## PA2823 (Uncharacterized protein), Pseudomonas aeruginosa [Q9I020]

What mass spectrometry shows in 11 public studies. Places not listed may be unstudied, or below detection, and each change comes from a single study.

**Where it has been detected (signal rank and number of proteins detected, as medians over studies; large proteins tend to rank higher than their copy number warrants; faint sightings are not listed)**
  cultured cells (Pseudomonas aeruginosa with Pseudomonas phage WCHPA-P1) [no. 520 of 3400 (1 study)]
  cultured cells (Pseudomonas aeruginosa with Pseudomonas phage phiKZ) [no. 790 of 3000 (2 studies, 690 to 890)]
  cultured cells [no. 850 of 2800 (9 studies, middle half 730 to 940)]
  intracellular in epithelial cells (Pseudomonas aeruginosa with Homo sapiens) [no. 1600 of 4200 (1 study)]